# CDR1, Pleiotropic ABC efflux transporter of multiple drugs CDR1, Candida albicans [Q5ANA3]

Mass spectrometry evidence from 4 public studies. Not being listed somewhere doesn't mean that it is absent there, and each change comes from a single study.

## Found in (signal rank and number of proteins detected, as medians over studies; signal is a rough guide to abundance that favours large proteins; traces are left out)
cultured cells: no. 530 of 3600 (3 studies, 440 to 1700)
bone marrow-derived macrophages (Mus musculus with Candida albicans): no. 1700 of 9300 (1 study)

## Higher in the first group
Candida albicans SC5314 cells | Lee medium vs YNB minimal medium | 5x (n=4)
Candida albicans SC5314 cells | Spider medium vs YNB minimal medium | 2x (n=4)